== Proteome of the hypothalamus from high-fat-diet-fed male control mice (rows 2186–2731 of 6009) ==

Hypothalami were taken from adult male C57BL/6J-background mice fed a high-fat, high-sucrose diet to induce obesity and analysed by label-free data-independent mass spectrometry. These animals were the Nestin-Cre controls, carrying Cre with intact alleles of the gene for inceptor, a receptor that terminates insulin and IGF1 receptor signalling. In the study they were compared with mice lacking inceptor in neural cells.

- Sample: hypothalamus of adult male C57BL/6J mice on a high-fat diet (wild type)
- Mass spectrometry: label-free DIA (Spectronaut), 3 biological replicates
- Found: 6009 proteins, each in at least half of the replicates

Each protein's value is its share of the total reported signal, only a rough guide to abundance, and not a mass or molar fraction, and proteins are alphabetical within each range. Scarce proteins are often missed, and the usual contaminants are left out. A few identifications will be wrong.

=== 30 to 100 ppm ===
gene name,protein name
Aak1,AP2-associated protein kinase 1
Abcb8,Mitochondrial potassium channel ATP-binding subunit
Ablim2,"Isoform of Q8BL65, Actin-binding LIM protein 2"
Abr,"Isoform of Q5SSL4, Active breakpoint cluster region-related protein"
Acad8,"Isobutyryl-CoA dehydrogenase, mitochondrial"
Acap2,"Arf-GAP with coiled-coil, ANK repeat and PH domain-containing protein 2"
Acss1,"Acetyl-coenzyme A synthetase 2-like, mitochondrial"
Acta1,"Actin, alpha skeletal muscle"
Actl6b,Actin-like protein 6B
Acy1,"Isoform of Q99JW2, N-acyl-L-amino-acid amidohydrolase"
Adcyap1,Pituitary adenylate cyclase-activating polypeptide
Afdn,Afadin
Agap2,"Arf-GAP with GTPase, ANK repeat and PH domain-containing protein 2"
Aip,AH receptor-interacting protein
Alad,Delta-aminolevulinic acid dehydratase
Aldh8a1,2-aminomuconic semialdehyde dehydrogenase
Alkbh6,Probable RNA/DNA demethylase ALKBH6
Amdhd2,N-acetylglucosamine-6-phosphate deacetylase
Ank1,Ankyrin-1
Ankfy1,Rabankyrin-5
Ap3b2,AP-3 complex subunit beta-2
Apbb1,Amyloid beta precursor protein binding family B member 1
Arcn1,Coatomer subunit delta
Arfgef1,Brefeldin A-inhibited guanine nucleotide-exchange protein 1
Arhgef9,Rho guanine nucleotide exchange factor 9
Arsb,Arylsulfatase B
Asap1,"Arf-GAP with SH3 domain, ANK repeat and PH domain-containing protein 1"
Atat1,Alpha-tubulin N-acetyltransferase 1
Avl9,Late secretory pathway protein AVL9 homolog
Bax,Apoptosis regulator BAX
Bcap31,B-cell receptor-associated protein 31
Bcl2l13,Bcl-2-like protein 13
Bscl2,Seipin
Bsn,Protein bassoon
Cacybp,Calcyclin-binding protein
Camsap2,Calmodulin-regulated spectrin-associated protein 2
Caprin1,Caprin-1
Capza1,F-actin-capping protein subunit alpha-1
Cc2d1a,Coiled-coil and C2 domain-containing protein 1A
Ccdc6,Coiled-coil domain-containing protein 6
Cdkl5,Cyclin-dependent kinase-like 5
Cdv3,Protein CDV3
Ces1c,Carboxylesterase 1C
Ces1e,Carboxylesterase 1E
Chordc1,Cysteine and histidine-rich domain-containing protein 1
Cmtr1,Cap-specific mRNA (nucleoside-2'-O-)-methyltransferase 1
Coa3,"Cytochrome c oxidase assembly factor 3 homolog, mitochondrial"
Commd3,COMM domain-containing protein 3
Commd5,"Isoform of Q8R395, COMM domain-containing protein 5"
Cpd,Carboxypeptidase D
Cracdl,DUF4592 domain-containing protein
Creld1,Protein disulfide isomerase Creld1
Crk,Adapter molecule crk
Crtac1,Cartilage acidic protein 1
Cryl1,Lambda-crystallin homolog
Cryzl2,Quinone oxidoreductase-like protein 2
Csnk2a2,Casein kinase II subunit alpha'
Cyria,CYFIP-related Rac1 interactor A
Daam1,Disheveled-associated activator of morphogenesis 1
Dcps,m7GpppX diphosphatase
Ddhd2,Triacylglycerol hydrolase DDHD2
Dmac2,"Isoform of Q9D7K5, Distal membrane-arm assembly complex protein 2"
Dmac2l,"ATP synthase subunit s, mitochondrial"
Dnajc7,DnaJ homolog subfamily C member 7
Dock3,"Isoform of Q8CIQ7, Dedicator of cytokinesis protein 3"
Ehbp1,EH domain-binding protein 1
Eif3i,Eukaryotic translation initiation factor 3 subunit I
Eif3m,Eukaryotic translation initiation factor 3 subunit M
Elmo1,Engulfment and cell motility protein 1
F8a1,40-kDa huntingtin-associated protein
FAM120A,Constitutive coactivator of PPAR-gamma-like protein 1
Fam50a,Protein FAM50A
Fbll1,RNA 2'-O-methyltransferase FBLL1
Fbxo22,F-box only protein 22
Fermt2,Fermitin family homolog 2
Fn1,Fibronectin
Fn3krp,Ketosamine-3-kinase
Fndc3a,Fibronectin type-III domain-containing protein 3A
Gabrb2,Gamma-aminobutyric acid receptor subunit beta-2
Gbe1,"1,4-alpha-glucan-branching enzyme"
Gc,Vitamin D-binding protein
Gclm,Glutamate--cysteine ligase regulatory subunit
Glipr2,Golgi-associated plant pathogenesis-related protein 1
Gmfb,Glia maturation factor beta
Gmps,GMP synthase [glutamine-hydrolyzing]
Gpld1,"Isoform of O70362, Glycosyl-phosphatidylinositol-specific phospholipase D"
Gpx3,Glutathione peroxidase 3
Grb2,Growth factor receptor-bound protein 2
Gripap1,GRIP1-associated protein 1
H2-Q10,"H-2 class I histocompatibility antigen, Q10 alpha chain"
Hapln3,Hyaluronan and proteoglycan link protein 3
Hax1,HCLS1-associated protein X-1
Hikeshi,Protein Hikeshi
Ighg2b,"Isoform of P01867, Immunoglobulin heavy constant gamma 2B"
Iglon5,IgLON family member 5
Impdh2,Inosine-5'-monophosphate dehydrogenase 2
Inpp5f,Phosphatidylinositide phosphatase SAC2
Kpna1,Importin subunit alpha-5
Lamc1,"Isoform of P02468, Laminin subunit gamma-1"
Lrpap1,Alpha-2-macroglobulin receptor-associated protein
Lyrm4,LYR motif-containing protein 4
Map2k4,Dual specificity mitogen-activated protein kinase kinase 4
Map7,Ensconsin
Mbnl2,Muscleblind-like protein 2
Mcts1,Malignant T-cell-amplified sequence 1
Metap2,Methionine aminopeptidase 2
Mical1,[F-actin]-monooxygenase MICAL1
Micos13,MICOS complex subunit MIC13
Mob4,MOB-like protein phocein
Mon2,Protein MON2 homolog
Mri1,Methylthioribose-1-phosphate isomerase
Mrpl47,Large ribosomal subunit protein uL29m
Mterf2,"Transcription termination factor 2, mitochondrial"
Mtnd5,NADH-ubiquinone oxidoreductase chain 5
Mxra7,Matrix-remodeling-associated protein 7
Mydgf,Myeloid-derived growth factor
Ndufv3,"Isoform of Q8BK30, Complex I-9kD"
Nln,"Neurolysin, mitochondrial"
Nptxr,Neuronal pentraxin receptor
Ntm,Neurotrimin
Ntrk3,NT-3 growth factor receptor
Nudt16l1,Tudor-interacting repair regulator protein
Ociad2,OCIA domain-containing protein 2
Oxsr1,Serine/threonine-protein kinase OSR1
Pabpc4,"Isoform of Q6PHQ9, Polyadenylate-binding protein"
Pam,Peptidyl-glycine alpha-amidating monooxygenase
Pcdh1,"Isoform of Q8CFX3, Protocadherin 1"
Pcsk2,Neuroendocrine convertase 2
Pitrm1,"Presequence protease, mitochondrial"
Plppr3,Phospholipid phosphatase-related protein type 3
Pls3,Plastin-3
Poglut1,Protein O-glucosyltransferase 1
Ppm1g,Protein phosphatase 1G
Ppp1r1a,Protein phosphatase 1 regulatory subunit 1A
Ppp6r2,Serine/threonine-protein phosphatase 6 regulatory subunit 2
Prpf19,Pre-mRNA-processing factor 19
Prr36,DUF4596 domain-containing protein
Rab11fip5,"Isoform of Q8R361, Rab11 family-interacting protein 5"
Rab35,Ras-related protein Rab-35
Rab39b,Ras-related protein Rab-39B
Rabep1,Rab GTPase-binding effector protein 1
Rbm8a,RNA-binding protein 8A
Rbp1,Retinol-binding protein 1
Rdh14,Retinol dehydrogenase 14
Rfk,Riboflavin kinase
Rheb,GTP-binding protein Rheb
Rpl30,Large ribosomal subunit protein eL30
Rpl36a,Large ribosomal subunit protein eL42
Rras2,Ras-related protein R-Ras2
Sar1b,Small COPII coat GTPase SAR1B
Sdc3,Syndecan-3
Sdf2,Stromal cell-derived factor 2
Sf3b1,Splicing factor 3B subunit 1
Shfl,Shiftless antiviral inhibitor of ribosomal frameshifting protein homolog
Shroom2,Protein Shroom2
Slc25a27,Mitochondrial uncoupling protein 4
Slc27a1,Long-chain fatty acid transport protein 1
Slc9a1,Sodium/hydrogen exchanger 1
Slmap,Sarcolemmal membrane-associated protein
Smad2,Mothers against decapentaplegic homolog 2
Smarca2,SWI/SNF-related matrix-associated actin-dependent regulator of chromatin subfamily A member 2
Smarcc2,SWI/SNF complex subunit SMARCC2
Smu1,WD40 repeat-containing protein SMU1
Snap29,Synaptosomal-associated protein 29
Sparc,SPARC
Spock2,Testican-2
Spryd4,SPRY domain-containing protein 4
Spryd7,SPRY domain-containing protein 7
Srpk2,SRSF protein kinase 2
Stk24,Serine/threonine-protein kinase 24
Stum,Protein stum homolog
Syt6,Synaptotagmin-6
Tango2,Transport and Golgi organization 2 homolog
Tbc1d13,TBC1 domain family member 13
Tcea1,Transcription elongation factor A protein 1
Tm9sf3,Transmembrane 9 superfamily member 3
Tmem126a,Transmembrane protein 126A
Tmx1,Thioredoxin-related transmembrane protein 1
Tnfaip8,Tumor necrosis factor alpha-induced protein 8
Tom1,Target of Myb1 membrane trafficking protein
Tph2,Tryptophan 5-hydroxylase 2
Tstd3,Thiosulfate sulfurtransferase/rhodanese-like domain-containing protein 3
Txndc9,Thioredoxin domain-containing protein 9
Ube2k,Ubiquitin-conjugating enzyme E2 K
Uckl1,Uridine-cytidine kinase-like 1
Ufc1,Ubiquitin-fold modifier-conjugating enzyme 1
Upf1,Regulator of nonsense transcripts 1
Uros,Uroporphyrinogen-III synthase
Usp10,Ubiquitin carboxyl-terminal hydrolase 10
Usp8,Ubiquitin carboxyl-terminal hydrolase 8
Vars1,Valine--tRNA ligase
Vps13c,Intermembrane lipid transfer protein VPS13C
Vwa5b1,von Willebrand factor A domain-containing protein 5B1
Xpnpep1,"Isoform of Q6P1B1, Xaa-Pro aminopeptidase 1"
Ydjc,Carbohydrate deacetylase

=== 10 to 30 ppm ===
gene,protein name
2310061I04Rik,"Isoform of B8JJ69, RIKEN cDNA 2310061I04 gene"
4931406C07Rik,Ester hydrolase C11orf54 homolog
Abcf3,ATP-binding cassette sub-family F member 3
Abhd11,sn-1-specific diacylglycerol lipase ABHD11
Acbd6,Acyl-CoA-binding domain-containing protein 6
Adam10,Disintegrin and metalloproteinase domain-containing protein 10
Adcy9,Adenylate cyclase type 9
Adgra1,Adhesion G protein-coupled receptor A1
Ago1,Protein argonaute-1
Ahcyl2,Putative adenosylhomocysteinase 3
Ajm1,Apical junction component 1 homolog
Anapc2,Anaphase-promoting complex subunit 2
Ankrd34a,ANK_REP_REGION domain-containing protein
Apod,Apolipoprotein D
Arhgef12,Rho guanine nucleotide exchange factor 12
Arhgef2,Rho guanine nucleotide exchange factor 2
Astn1,Astrotactin-1
Ate1,Arginyl-tRNA--protein transferase 1
Atg16l1,Autophagy-related protein 16-1
Atp6ap1,V-type proton ATPase subunit S1
Bcap29,B-cell receptor-associated protein 29
Bcat2,"Branched-chain-amino-acid aminotransferase, mitochondrial"
Bid,BH3-interacting domain death agonist
Bpnt2,"Golgi-resident adenosine 3',5'-bisphosphate 3'-phosphatase"
Btbd8,BTB/POZ domain-containing protein 8
Bub3,Mitotic checkpoint protein BUB3
Bzw1,eIF5-mimic protein 2
Cab39l,Calcium-binding protein 39-like
Cacna2d3,Voltage-dependent calcium channel subunit alpha-2/delta-3
Carmil2,"Isoform of Q3V3V9, Capping protein, Arp2/3 and myosin-I linker protein 2"
Cav1,Caveolin-1
Ccar1,Cell division cycle and apoptosis regulator protein 1
Ccdc25,Coiled-coil domain-containing protein 25
Ccs,Copper chaperone for superoxide dismutase
Cebpzos,Protein CEBPZOS
Celf6,CUGBP Elav-like family member 6
Celsr2,Cadherin EGF LAG seven-pass G-type receptor 2
Chd4,Chromodomain-helicase-DNA-binding protein 4
Chgb,Secretogranin-1
Chn1,N-chimaerin
Ciao1,Probable cytosolic iron-sulfur protein assembly protein CIAO1
Cldnd1,Claudin domain-containing protein 1
Clec4f,C-type lectin domain family 4 member F
Clpb,Mitochondrial disaggregase
Clptm1,Putative lipid scramblase CLPTM1
Cnot1,CCR4-NOT transcription complex subunit 1
Cnr1,Cannabinoid receptor 1
Commd10,COMM domain-containing protein 10
Commd2,COMM domain-containing protein 2
Comt,Catechol O-methyltransferase
Cope,Coatomer subunit epsilon
Cops6,COP9 signalosome complex subunit 6
Coq5,"2-methoxy-6-polyprenyl-1,4-benzoquinol methylase, mitochondrial"
Cp,Ceruloplasmin
Cpne4,Copine-4
Cpox,"Oxygen-dependent coproporphyrinogen-III oxidase, mitochondrial"
Cpt1c,Palmitoyl thioesterase CPT1C
Crocc,Rootletin
Ctps2,CTP synthase 2
Ctsz,Cathepsin Z
Czib,CXXC motif containing zinc binding protein
Dap3,Small ribosomal subunit protein mS29
Dazap1,DAZ-associated protein 1
Ddx19b,RNA helicase
Ddx3y,ATP-dependent RNA helicase DDX3Y
Ddx42,ATP-dependent RNA helicase DDX42
Ddx6,Probable ATP-dependent RNA helicase DDX6
Dgke,Diacylglycerol kinase epsilon
Dgkg,Diacylglycerol kinase gamma
Dgkq,Diacylglycerol kinase theta
Dhrs4,Dehydrogenase/reductase SDR family member 4
Dhtkd1,2-oxoadipate dehydrogenase complex component E1
Dhx15,ATP-dependent RNA helicase DHX15
Dip2a,Disco-interacting protein 2 homolog A
Diras1,GTP-binding protein Di-Ras1
Dlg3,Disks large homolog 3
Dnajb4,DnaJ homolog subfamily B member 4
Dnajc19,Mitochondrial import inner membrane translocase subunit TIM14
Dnajc5,DnaJ homolog subfamily C member 5
Dpm1,Dolichol-phosphate mannosyltransferase subunit 1
Dpp3,Dipeptidyl peptidase 3
Dtd1,D-aminoacyl-tRNA deacylase 1
Dzank1,Double zinc ribbon and ankyrin repeat-containing protein 1
Ei24,Etoposide-induced protein 2.4
Elovl5,Very long chain fatty acid elongase 5
Elp1,Elongator complex protein 1
Emc2,ER membrane protein complex subunit 2
Emc4,ER membrane protein complex subunit 4
Emc8,ER membrane protein complex subunit 8
Endog,"Endonuclease G, mitochondrial"
Entpd1,Ectonucleoside triphosphate diphosphohydrolase 1
Eny2,Transcription and mRNA export factor ENY2
Erlec1,Endoplasmic reticulum lectin 1
Ermp1,Endoplasmic reticulum metallopeptidase 1
Esyt1,Extended synaptotagmin-1
Exosc9,Exosome complex component RRP45
Extl2,Exostosin-like 2
Faf1,FAS-associated factor 1
Farp1,"FERM, ARHGEF and pleckstrin domain-containing protein 1"
Fbxo10,F-box only protein 10
Fdxr,"NADPH:adrenodoxin oxidoreductase, mitochondrial"
Ferry3,FERRY endosomal RAB5 effector complex subunit 3
Fgg,Fibrinogen gamma chain
Flii,Protein flightless-1 homolog
Foxred1,FAD-dependent oxidoreductase domain-containing protein 1
Fxn,"Frataxin, mitochondrial"
Gabbr1,Gamma-aminobutyric acid type B receptor subunit 1
Gabra3,Gamma-aminobutyric acid receptor subunit alpha-3
Gabrb3,Gamma-aminobutyric acid receptor subunit beta-3
Gatm,"Glycine amidinotransferase, mitochondrial"
Get4,Golgi to ER traffic protein 4 homolog
Gfus,GDP-L-fucose synthase
Gjb1,Gap junction beta-1 protein
Gjc2,Gap junction gamma-2 protein
Gjc3,Gap junction gamma-3 protein
Gm17087,Predicted gene 17087
Gmppb,Mannose-1-phosphate guanylyltransferase catalytic subunit beta
Golm2,Protein GOLM2
Gpx4,Phospholipid hydroperoxide glutathione peroxidase GPX4
Grin2b,"Glutamate receptor ionotropic, NMDA 2B"
Grm5,Metabotropic glutamate receptor 5
Gsk3a,Glycogen synthase kinase-3 alpha
Gsk3b,"Isoform of Q9WV60, Glycogen synthase kinase-3 beta"
Gsr,"Glutathione reductase, mitochondrial"
Gyg1,Glycogenin-1
Habp4,Intracellular hyaluronan-binding protein 4
Hcfc1,Host cell factor 1
Hdac6,Protein deacetylase HDAC6
Hdlbp,Vigilin
Hebp1,Heme-binding protein 1
Hmgcs1,"Hydroxymethylglutaryl-CoA synthase, cytoplasmic"
Hnrnpf,Heterogeneous nuclear ribonucleoprotein F
Hp,Haptoglobin
Hp1bp3,Heterochromatin protein 1-binding protein 3
Htra2,"Serine protease HTRA2, mitochondrial"
Htt,Huntingtin
Hypk,Huntingtin-interacting protein K
Iah1,Isoamyl acetate-hydrolyzing esterase 1 homolog
Iba57,"Iron-sulfur cluster assembly factor IBA57, mitochondrial"
Ift22,Intraflagellar transport protein 22 homolog
Isyna1,Inositol-3-phosphate synthase 1
Itfg1,T-cell immunomodulatory protein
Jph1,Junctophilin-1
Kazn,Kazrin
Kcnq2,Potassium voltage-gated channel subfamily KQT member 2
Kif1a,"Isoform of P33173, Kinesin-like protein KIF1A"
Kif1b,Kinesin-like protein KIF1B
Klhl22,Kelch-like protein 22
Kyat3,Kynurenine--oxoglutarate transaminase 3
Lamp1,Lysosome-associated membrane glycoprotein 1
Lars1,"Leucine--tRNA ligase, cytoplasmic"
Lemd3,Inner nuclear membrane protein Man1
Lgals1,Galectin-1
Lrrc40,Leucine-rich repeat-containing protein 40
Lrrc47,Leucine-rich repeat-containing protein 47
Lrrc57,Leucine-rich repeat-containing protein 57
Lrrc59,Leucine-rich repeat-containing protein 59
Lrrc8a,Volume-regulated anion channel subunit LRRC8A
Maged2,"Isoform of Q9ER67, MAGE family member D2"
Magoh/Magohb,Protein mago nashi homolog
Map2k6,Dual specificity mitogen-activated protein kinase kinase 6
Mat2b,Methionine adenosyltransferase 2 subunit beta
Matk,Megakaryocyte-associated tyrosine-protein kinase
Mbnl1,Muscleblind-like protein 1
Mboat7,Membrane-bound acylglycerophosphatidylinositol O-acyltransferase MBOAT7
Mcam,Cell surface glycoprotein MUC18
Mcat,"Malonyl-CoA-acyl carrier protein transacylase, mitochondrial"
Mdga2,"Isoform of P60755, MAM domain-containing glycosylphosphatidylinositol anchor protein 2"
Memo1,Protein MEMO1
Mest,Mesoderm-specific transcript protein
Metap1,Methionine aminopeptidase 1
Mpdz,Multiple PDZ domain protein
Mrpl1,Large ribosomal subunit protein uL1m
Mrpl15,Large ribosomal subunit protein uL15m
Mrpl28,Large ribosomal subunit protein bL28m
Mrpl45,Large ribosomal subunit protein mL45
Mrps23,Small ribosomal subunit protein mS23
Mrps34,Small ribosomal subunit protein mS34
Mrrf,"Ribosome-recycling factor, mitochondrial"
Msi2,RNA-binding protein Musashi homolog 2
Msrb2,"Methionine-R-sulfoxide reductase B2, mitochondrial"
mt-Nd2,NADH-ubiquinone oxidoreductase chain 2
Mtdh,Protein LYRIC
Mtmr7,Phosphatidylinositol-3-phosphate phosphatase MTMR7
Mtnd4,NADH-ubiquinone oxidoreductase chain 4
Mtss2,Protein MTSS 2
Naga,Alpha-N-acetylgalactosaminidase
Nagk,N-acetyl-D-glucosamine kinase
Nans,N-acetylneuraminate-9-phosphate synthase
Nap1l4,Nucleosome assembly protein 1-like 4
Nat14,Probable N-acetyltransferase 14
Nceh1,Neutral cholesterol ester hydrolase 1
Ndrg3,Protein NDRG3
Ndufb1,NADH dehydrogenase [ubiquinone] 1 beta subcomplex subunit 1
Ndufb10,NADH dehydrogenase [ubiquinone] 1 beta subcomplex subunit 10
Necab1,N-terminal EF-hand calcium-binding protein 1
Nectin1,Nectin-1
Nhlrc2,NHL repeat-containing protein 2
Nisch,Nischarin
Nmt1,Glycylpeptide N-tetradecanoyltransferase 1
Nova2,RNA-binding protein Nova-2
Nrbp2,Nuclear receptor-binding protein 2
Nrdc,Nardilysin
Nt5e,5'-nucleotidase
Nt5m,"5'(3')-deoxyribonucleotidase, mitochondrial"
Numa1,Nuclear mitotic apparatus protein 1
Oga,Protein O-GlcNAcase
Olfm1,Noelin
Oxa1l,Mitochondrial inner membrane protein OXA1L
Pam16,Mitochondrial import inner membrane translocase subunit TIM16
Pank4,4'-phosphopantetheine phosphatase
Pccb,"Propionyl-CoA carboxylase beta chain, mitochondrial"
Pcdh10,"Isoform of E9PXQ7, Protocadherin 10"
Pcdh17,Protocadherin 17
Pclo,Protein piccolo
Pcyox1l,Prenylcysteine oxidase 1-like
Pde4b,Phosphodiesterase
Pde8a,"High affinity cAMP-specific and IBMX-insensitive 3',5'-cyclic phosphodiesterase 8A"
Pdk1,"[Pyruvate dehydrogenase (acetyl-transferring)] kinase isozyme 1, mitochondrial"
Pdpr,"Pyruvate dehydrogenase phosphatase regulatory subunit, mitochondrial"
Pgam5,"Serine/threonine-protein phosphatase PGAM5, mitochondrial"
Pgm3,Phosphoacetylglucosamine mutase
Phkb,Phosphorylase b kinase regulatory subunit beta
Pitpnc1,Cytoplasmic phosphatidylinositol transfer protein 1
Plaa,Phospholipase A-2-activating protein
Plcd1,"1-phosphatidylinositol 4,5-bisphosphate phosphodiesterase delta-1"
Plxna4,Plexin-A4
Plxnb1,Plexin-B1
Plxnc1,Plexin-C1
Ppfia4,"Isoform of B8QI36, Protein tyrosine phosphatase, receptor type, f polypeptide (PTPRF),-interacting protein (liprin), alpha 4"
Ppm1f,Protein phosphatase 1F
Ppm1h,Protein phosphatase 1H
Ppp1r12a,Protein phosphatase 1 regulatory subunit 12A
Ppp1r13b,Apoptosis-stimulating of p53 protein 1
Prex1,"Phosphatidylinositol 3,4,5-trisphosphate-dependent Rac exchanger 1 protein"
Prkaa1,5'-AMP-activated protein kinase catalytic subunit alpha-1
Prkci,Protein kinase C iota type
Prkg2,cGMP-dependent protein kinase 2
Prmt2,Protein arginine N-methyltransferase 2
Prmt8,Protein arginine N-methyltransferase 8
Prrc2c,Protein PRRC2C
Psd2,PH and SEC7 domain-containing protein 2
Psme1,Proteasome activator complex subunit 1
Psmf1,Proteasome inhibitor PI31 subunit
Pten,"Phosphatidylinositol 3,4,5-trisphosphate 3-phosphatase and dual-specificity protein phosphatase PTEN"
Ptprs,Receptor-type tyrosine-protein phosphatase S
Ptrhd1,Putative peptidyl-tRNA hydrolase PTRHD1
Rab33b,Ras-related protein Rab-33B
Rab4a,Ras-related protein Rab-4A
Rabgap1,Rab GTPase-activating protein 1
Raph1,Ras association (RalGDS/AF-6) and pleckstrin homology domains 1
Rasgrf1,Ras-specific guanine nucleotide-releasing factor 1
Rbbp9,Serine hydrolase RBBP9
Rcc1,Regulator of chromosome condensation
Retreg2,Reticulophagy regulator 2
Rimoc1,RAB7A-interacting MON1-CCZ1 complex subunit 1
Rnf214,RING finger protein 214
Rpl29,Large ribosomal subunit protein eL29
Rrbp1,Ribosome-binding protein 1
Rtl8b,DUF4939 domain-containing protein
Rusf1,"Isoform of Q91W34, RUS family member 1"
Rwdd4,RWD domain-containing protein 4
S100a8,Protein S100-A8
Sae1,SUMO-activating enzyme subunit 1
Safb2,Scaffold attachment factor B2
Sbds,Ribosome maturation protein SBDS
Scarb2,Lysosome membrane protein 2
Scn2b,Sodium channel regulatory subunit beta-2
Sec63,Translocation protein SEC63 homolog
Sema4a,Semaphorin-4A
Serpinb1b,Leukocyte elastase inhibitor B
Serpinb6,Serpin B6
Setd3,Actin-histidine N-methyltransferase
Sez6l,Seizure 6-like protein
Sf3a3,Splicing factor 3A subunit 3
Sf3b2,Splicing factor 3B subunit 2
Sgta,Small glutamine-rich tetratricopeptide repeat-containing protein alpha
Shank1,SH3 and multiple ankyrin repeat domains protein 1
Shc3,SHC-transforming protein 3
Shisa9,Protein shisa-9
Sirt5,"NAD-dependent protein deacylase sirtuin-5, mitochondrial"
Slc25a25,Mitochondrial adenyl nucleotide antiporter SLC25A25
Slc39a10,Zinc transporter ZIP10
Slc39a6,Zinc transporter ZIP6
Slc44a2,Choline transporter-like protein 2
Slc4a3,Anion exchange protein 3
Slc7a11,Cystine/glutamate transporter
Slc7a8,Large neutral amino acids transporter small subunit 2
Smarca5,SWI/SNF-related matrix-associated actin-dependent regulator of chromatin subfamily A member 5
Smc1a,Structural maintenance of chromosomes protein 1A
Smpd1,Sphingomyelin phosphodiesterase
Snx17,Sorting nexin-17
Srsf6,Serine/arginine-rich splicing factor 6
Ssb,Lupus La protein homolog
Ssbp1,"Single-stranded DNA-binding protein, mitochondrial"
Ston2,Stonin-2
Stt3b,Dolichyl-diphosphooligosaccharide--protein glycosyltransferase subunit STT3B
Stx12,Syntaxin-12
Suox,"Sulfite oxidase, mitochondrial"
Supv3l1,"ATP-dependent RNA helicase SUPV3L1, mitochondrial"
Syap1,Synapse-associated protein 1
Syt11,Synaptotagmin-11
Syt3,Synaptotagmin-3
Tac1,Protachykinin-1
Taco1,Translational activator of cytochrome c oxidase 1
Tbcel,Tubulin-specific chaperone cofactor E-like protein
Tceal3,Transcription elongation factor A protein-like 3
Tcf25,Ribosome quality control complex subunit TCF25
Tdrkh,Tudor and KH domain-containing protein
Tfrc,Transferrin receptor protein 1
Th,Tyrosine 3-monooxygenase
Them4,Acyl-coenzyme A thioesterase THEM4
Tial1,"Isoform of P70318, Nucleolysin TIAR"
Timm50,Mitochondrial import inner membrane translocase subunit TIM50
Tmed5,Transmembrane emp24 domain-containing protein 5
Tmem160,Transmembrane protein 160
Tomm40l,Mitochondrial import receptor subunit TOM40B
Trap1,"Heat shock protein 75 kDa, mitochondrial"
Trappc1,Trafficking protein particle complex subunit 1
Trappc11,Trafficking protein particle complex subunit 11
Trappc2,Trafficking protein particle complex subunit 2
Trappc4,Trafficking protein particle complex subunit 4
Tspyl4,Testis-specific Y-encoded-like protein 4
Ttc9,Tetratricopeptide repeat protein 9A
Ttyh1,Protein tweety homolog 1
Tubgcp3,Gamma-tubulin complex component 3
Txn2,"Thioredoxin, mitochondrial"
Uap1l1,UDP-N-acetylhexosamine pyrophosphorylase-like protein 1
Ube2e3,Ubiquitin-conjugating enzyme E2 E3
Ube4a,Ubiquitin conjugation factor E4 A
Ublcp1,Ubiquitin-like domain-containing CTD phosphatase 1
Ubr1,E3 ubiquitin-protein ligase UBR1
Ufm1,Ubiquitin-fold modifier 1
Usp15,Ubiquitin carboxyl-terminal hydrolase 15
Usp24,Ubiquitin carboxyl-terminal hydrolase 24
Vamp1,Vesicle-associated membrane protein 1
Vipas39,Spermatogenesis-defective protein 39 homolog
Vps4b,Vacuolar protein sorting-associated protein 4B
Vps53,Vacuolar protein sorting-associated protein 53 homolog
Vwa1,von Willebrand factor A domain-containing protein 1
Washc4,WASH complex subunit 4
Wdfy3,WD repeat and FYVE domain-containing protein 3
Wdr44,WD repeat-containing protein 44
Wdr77,Methylosome protein WDR77
Wdr82,WD repeat-containing protein 82
Wipf2,WAS/WASL-interacting protein family member 2
Wipf3,WAS/WASL-interacting protein family member 3
Xylb,Xylulose kinase
Zfr,Zinc finger RNA-binding protein
Znf219,Zinc finger protein 219
Znf428,Zinc finger protein 428